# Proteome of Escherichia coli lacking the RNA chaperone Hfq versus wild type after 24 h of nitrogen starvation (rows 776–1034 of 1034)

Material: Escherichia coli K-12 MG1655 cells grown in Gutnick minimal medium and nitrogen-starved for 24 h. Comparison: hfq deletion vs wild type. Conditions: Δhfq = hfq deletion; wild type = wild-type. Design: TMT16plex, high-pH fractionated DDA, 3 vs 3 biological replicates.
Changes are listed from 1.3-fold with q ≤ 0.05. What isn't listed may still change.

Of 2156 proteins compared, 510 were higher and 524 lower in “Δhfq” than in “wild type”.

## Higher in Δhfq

| gene name | fold change | consistent replicates | q |
| --- | --- | --- | --- |
| speG | 1.4x | 3/3 | 1e-05 |
| sbcB | 1.4x | 3/3 | 5e-05 |
| ydiJ | 1.4x | 3/3 | 9e-06 |
| dnaG | 1.4x | 3/3 | 1e-05 |
| cysC | 1.4x | 3/3 | 0.0003 |
| prmA | 1.4x | 3/3 | 0.003 |
| cpoB | 1.4x | 3/3 | 0.0001 |
| lpdA | 1.4x | 3/3 | 1e-05 |
| ratB | 1.4x | 3/3 | 0.0002 |
| yidC | 1.4x | 3/3 | 2e-05 |
| ychF | 1.4x | 3/3 | 0.0005 |
| perM | 1.4x | 3/3 | 2e-05 |
| trpS | 1.4x | 3/3 | 2e-05 |
| yidA | 1.4x | 3/3 | 1e-05 |
| cobS | 1.4x | 3/3 | 5e-05 |
| cysW | 1.4x | 3/3 | 0.003 |
| torA | 1.4x | 3/3 | 8e-05 |
| lrp | 1.4x | 3/3 | 3e-05 |
| ybiT | 1.4x | 3/3 | 1e-05 |
| hisC | 1.4x | 3/3 | 1e-05 |
| yggT | 1.4x | 3/3 | 2e-05 |
| yqgE | 1.4x | 3/3 | 1e-05 |
| waaJ | 1.4x | 3/3 | 5e-05 |
| yceI | 1.4x | 3/3 | 4e-05 |
| yciH | 1.4x | 3/3 | 1e-05 |
| guaA | 1.4x | 3/3 | 0.0002 |
| yeeN | 1.4x | 3/3 | 9e-05 |
| eutC | 1.4x | 3/3 | 2e-05 |
| apt | 1.4x | 3/3 | 1e-05 |
| purH | 1.4x | 3/3 | 2e-05 |
| gloC | 1.4x | 3/3 | 0.0001 |
| nrdA | 1.4x | 3/3 | 4e-05 |
| gsiD | 1.4x | 3/3 | 1e-05 |
| rnb | 1.4x | 3/3 | 1e-05 |
| aroA | 1.4x | 3/3 | 1e-05 |
| yaiL | 1.4x | 3/3 | 2e-05 |
| cusC | 1.4x | 3/3 | 2e-05 |
| yjjX | 1.4x | 3/3 | 1e-05 |
| fabZ | 1.4x | 3/3 | 2e-05 |
| mrdB | 1.4x | 3/3 | 3e-05 |
| nagK | 1.4x | 3/3 | 3e-05 |
| nadC | 1.4x | 3/3 | 1e-05 |
| adeP | 1.4x | 3/3 | 0.0005 |
| guaB | 1.4x | 3/3 | 3e-05 |
| rpmC | 1.4x | 3/3 | 0.002 |
| purC | 1.4x | 3/3 | 7e-05 |
| bamA | 1.4x | 3/3 | 2e-05 |
| gpt | 1.4x | 3/3 | 4e-05 |
| hisM | 1.4x | 3/3 | 2e-05 |
| sad | 1.4x | 3/3 | 2e-05 |
| queA | 1.4x | 3/3 | 8e-05 |
| pyrG | 1.4x | 3/3 | 3e-05 |
| sucD | 1.4x | 3/3 | 2e-05 |
| dgoR | 1.4x | 3/3 | 0.0003 |
| ptrA | 1.4x | 3/3 | 2e-05 |
| waaY | 1.4x | 3/3 | 5e-05 |
| icd | 1.4x | 3/3 | 2e-05 |
| fabR | 1.4x | 3/3 | 2e-05 |
| hisI | 1.4x | 3/3 | 9e-05 |
| phoE | 1.4x | 3/3 | 0.008 |
| azoR | 1.4x | 3/3 | 0.001 |
| murC | 1.4x | 3/3 | 2e-05 |
| ghxP | 1.4x | 3/3 | 0.002 |
| ddlB | 1.4x | 3/3 | 3e-05 |
| uhpB | 1.4x | 3/3 | 7e-05 |
| nagE | 1.4x | 3/3 | 2e-05 |
| hpt | 1.4x | 3/3 | 6e-05 |
| yqgF | 1.3x | 3/3 | 2e-05 |
| cirA | 1.3x | 3/3 | 0.0007 |
| folB | 1.3x | 3/3 | 3e-05 |
| ilvA | 1.3x | 3/3 | 0.0001 |
| gabT | 1.3x | 3/3 | 2e-05 |
| ispA | 1.3x | 3/3 | 6e-05 |
| hdfR | 1.3x | 3/3 | 0.0001 |
| purL | 1.3x | 3/3 | 2e-05 |
| gcvP | 1.3x | 3/3 | 3e-05 |
| bipA | 1.3x | 3/3 | 2e-05 |
| yecE | 1.3x | 3/3 | 6e-05 |
| deoD | 1.3x | 3/3 | 2e-05 |
| tgt | 1.3x | 3/3 | 8e-05 |
| seqA | 1.3x | 3/3 | 3e-05 |
| mqsA | 1.3x | 3/3 | 0.0003 |
| mnaT | 1.3x | 3/3 | 2e-05 |
| iaaA | 1.3x | 3/3 | 3e-05 |
| ldcA | 1.3x | 3/3 | 2e-05 |
| glcC | 1.3x | 3/3 | 0.0002 |
| rbsK | 1.3x | 3/3 | 5e-05 |
| rihA | 1.3x | 3/3 | 0.0004 |
| pdxA | 1.3x | 3/3 | 0.0002 |
| pyrF | 1.3x | 3/3 | 3e-05 |
| menF | 1.3x | 3/3 | 0.0006 |
| der | 1.3x | 3/3 | 3e-05 |
| tolR | 1.3x | 3/3 | 0.003 |
| selD | 1.3x | 3/3 | 6e-05 |
| dcd | 1.3x | 3/3 | 0.0002 |
| tatA | 1.3x | 3/3 | 0.02 |
| suhB | 1.3x | 3/3 | 4e-05 |
| alr | 1.3x | 3/3 | 3e-05 |
| pta | 1.3x | 3/3 | 3e-05 |
| fhuD | 1.3x | 3/3 | 0.0003 |
| aroD | 1.3x | 3/3 | 3e-05 |
| glmS | 1.3x | 3/3 | 0.0008 |
| phoP | 1.3x | 3/3 | 3e-05 |
| carB | 1.3x | 3/3 | 0.0001 |
| csgD | 1.3x | 3/3 | 0.003 |
| mreB | 1.3x | 3/3 | 4e-05 |
| proXp-y | 1.3x | 3/3 | 6e-05 |
| serB | 1.3x | 3/3 | 4e-05 |
| cydD | 1.3x | 3/3 | 4e-05 |
| iscR | 1.3x | 3/3 | 3e-05 |
| psd | 1.3x | 3/3 | 4e-05 |
| creB | 1.3x | 3/3 | 0.0003 |
| mliC | 1.3x | 3/3 | 5e-05 |
| yoeB | 1.3x | 3/3 | 6e-05 |
| rsmI | 1.3x | 3/3 | 4e-05 |
| trpC | 1.3x | 3/3 | 6e-05 |
| yhgF | 1.3x | 3/3 | 5e-05 |
| astB | 1.3x | 3/3 | 5e-05 |
| mscK | 1.3x | 3/3 | 0.0003 |
| nusB | 1.3x | 3/3 | 0.003 |
| macB | 1.3x | 3/3 | 5e-05 |
| cydC | 1.3x | 3/3 | 4e-05 |
| ilvH | 1.3x | 3/3 | 5e-05 |

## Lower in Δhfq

| gene | fold change | consistent replicates | q |
| --- | --- | --- | --- |
| hslO | 1.5x | 3/3 | 7e-06 |
| ycgM | 1.5x | 3/3 | 6e-06 |
| corA | 1.5x | 3/3 | 7e-06 |
| ybhB | 1.5x | 3/3 | 9e-05 |
| ydgJ | 1.5x | 3/3 | 9e-05 |
| rhlB | 1.5x | 3/3 | 8e-06 |
| ampE | 1.4x | 3/3 | 1e-05 |
| ygbI | 1.4x | 3/3 | 8e-06 |
| yeiE | 1.4x | 3/3 | 9e-06 |
| rluD | 1.4x | 3/3 | 1e-05 |
| rseP | 1.4x | 3/3 | 7e-06 |
| csdA | 1.4x | 3/3 | 8e-06 |
| pssA | 1.4x | 3/3 | 7e-06 |
| sufB | 1.4x | 3/3 | 2e-05 |
| nuoK | 1.4x | 3/3 | 0.0006 |
| polA | 1.4x | 3/3 | 9e-06 |
| fimA | 1.4x | 3/3 | 0.02 |
| nudJ | 1.4x | 3/3 | 4e-05 |
| ppsR | 1.4x | 3/3 | 1e-05 |
| lpoB | 1.4x | 3/3 | 1e-05 |
| tldD | 1.4x | 3/3 | 1e-05 |
| artP | 1.4x | 3/3 | 9e-06 |
| uspE | 1.4x | 3/3 | 1e-05 |
| yceF | 1.4x | 3/3 | 3e-05 |
| gloA | 1.4x | 3/3 | 1e-05 |
| evgS | 1.4x | 3/3 | 0.0001 |
| acs | 1.4x | 3/3 | 0.01 |
| yegH | 1.4x | 3/3 | 1e-05 |
| proC | 1.4x | 3/3 | 1e-05 |
| dps | 1.4x | 3/3 | 2e-05 |
| otsA | 1.4x | 3/3 | 3e-05 |
| galF | 1.4x | 3/3 | 1e-05 |
| ydbL | 1.4x | 3/3 | 0.001 |
| sufC | 1.4x | 3/3 | 1e-05 |
| pgk | 1.4x | 3/3 | 1e-05 |
| yihI | 1.4x | 3/3 | 0.0002 |
| pldB | 1.4x | 3/3 | 4e-05 |
| ygfZ | 1.4x | 3/3 | 1e-05 |
| fadJ | 1.4x | 3/3 | 2e-05 |
| queE | 1.4x | 3/3 | 0.0001 |
| frdC | 1.4x | 3/3 | 0.001 |
| patZ | 1.4x | 3/3 | 2e-05 |
| pepD | 1.4x | 3/3 | 3e-05 |
| fucU | 1.4x | 3/3 | 2e-05 |
| ydbK | 1.4x | 3/3 | 1e-05 |
| mak | 1.4x | 3/3 | 1e-05 |
| glrR | 1.4x | 3/3 | 6e-05 |
| rimL | 1.4x | 3/3 | 3e-05 |
| nadA | 1.4x | 3/3 | 7e-05 |
| nrdE | 1.4x | 3/3 | 0.001 |
| cysQ | 1.4x | 3/3 | 2e-05 |
| elfG | 1.4x | 3/3 | 0.002 |
| hypE | 1.4x | 3/3 | 2e-05 |
| fepB | 1.4x | 3/3 | 2e-05 |
| mtlA | 1.4x | 3/3 | 2e-05 |
| pepA | 1.4x | 3/3 | 2e-05 |
| ygiN | 1.4x | 3/3 | 2e-05 |
| exuR | 1.4x | 3/3 | 3e-05 |
| sufD | 1.4x | 3/3 | 0.0004 |
| ligA | 1.4x | 3/3 | 2e-05 |
| phoB | 1.4x | 3/3 | 7e-05 |
| pcnB | 1.4x | 3/3 | 2e-05 |
| amiD | 1.4x | 3/3 | 6e-05 |
| galE | 1.4x | 3/3 | 3e-05 |
| dsdA | 1.4x | 3/3 | 2e-05 |
| katG | 1.4x | 3/3 | 0.0002 |
| hemA | 1.4x | 3/3 | 0.0004 |
| tolC | 1.4x | 3/3 | 2e-05 |
| ddlA | 1.4x | 3/3 | 2e-05 |
| rodZ | 1.4x | 3/3 | 2e-05 |
| qseB | 1.4x | 3/3 | 0.001 |
| glgC | 1.4x | 3/3 | 2e-05 |
| ycgL | 1.4x | 3/3 | 0.005 |
| paeA | 1.4x | 3/3 | 2e-05 |
| lpxC | 1.4x | 3/3 | 2e-05 |
| kdpD | 1.4x | 3/3 | 2e-05 |
| ybjT | 1.4x | 3/3 | 2e-05 |
| rcnR | 1.4x | 3/3 | 2e-05 |
| sbmC | 1.4x | 3/3 | 0.0007 |
| pncC | 1.4x | 3/3 | 5e-05 |
| yjbQ | 1.3x | 3/3 | 2e-05 |
| speB | 1.3x | 3/3 | 0.0001 |
| fadI | 1.3x | 3/3 | 2e-05 |
| phoR | 1.3x | 3/3 | 5e-05 |
| ybbJ | 1.3x | 3/3 | 5e-05 |
| rdgC | 1.3x | 3/3 | 3e-05 |
| alkB | 1.3x | 3/3 | 3e-05 |
| mnmE | 1.3x | 3/3 | 2e-05 |
| ybhF | 1.3x | 3/3 | 2e-05 |
| hpf | 1.3x | 3/3 | 0.0008 |
| yncE | 1.3x | 3/3 | 2e-05 |
| obgE | 1.3x | 3/3 | 2e-05 |
| map | 1.3x | 3/3 | 2e-05 |
| yafS | 1.3x | 3/3 | 6e-05 |
| ycjG | 1.3x | 3/3 | 0.0009 |
| aroK | 1.3x | 3/3 | 3e-05 |
| hemH | 1.3x | 3/3 | 2e-05 |
| ycfL | 1.3x | 3/3 | 0.0002 |
| topA | 1.3x | 3/3 | 2e-05 |
| lexA | 1.3x | 3/3 | 3e-05 |
| sapF | 1.3x | 3/3 | 3e-05 |
| ubiF | 1.3x | 3/3 | 0.0002 |
| pqiA | 1.3x | 3/3 | 6e-05 |
| putA | 1.3x | 3/3 | 3e-05 |
| letB | 1.3x | 3/3 | 3e-05 |
| sfsA | 1.3x | 3/3 | 3e-05 |
| ybiB | 1.3x | 3/3 | 3e-05 |
| yffS | 1.3x | 3/3 | 6e-05 |
| frdA | 1.3x | 3/3 | 0.0009 |
| yafJ | 1.3x | 3/3 | 4e-05 |
| ompR | 1.3x | 3/3 | 4e-05 |
| ynjB | 1.3x | 3/3 | 4e-05 |
| bcsC | 1.3x | 3/3 | 0.0001 |
| queC | 1.3x | 3/3 | 0.0002 |
| hemB | 1.3x | 3/3 | 0.0002 |
| lhr | 1.3x | 3/3 | 4e-05 |
| eutL | 1.3x | 3/3 | 9e-05 |
| fsaA | 1.3x | 3/3 | 0.0008 |
| ybjD | 1.3x | 3/3 | 4e-05 |
| basS | 1.3x | 3/3 | 6e-05 |
| sbcC | 1.3x | 3/3 | 0.02 |
| uxuR | 1.3x | 3/3 | 5e-05 |
| wecE | 1.3x | 3/3 | 3e-05 |
| betI | 1.3x | 3/3 | 0.0007 |
| mpaA | 1.3x | 3/3 | 0.001 |
| ilvY | 1.3x | 3/3 | 3e-05 |
| cmoA | 1.3x | 3/3 | 4e-05 |
| dinJ | 1.3x | 3/3 | 0.008 |
| yegR | 1.3x | 3/3 | 0.0001 |
| yhhW | 1.3x | 3/3 | 7e-05 |
| nanR | 1.3x | 3/3 | 0.0001 |
| rbfA | 1.3x | 3/3 | 0.0006 |
| ydgH | 1.3x | 3/3 | 5e-05 |
| yceM | 1.3x | 3/3 | 5e-05 |
| gor | 1.3x | 3/3 | 5e-05 |
| pgi | 1.3x | 3/3 | 5e-05 |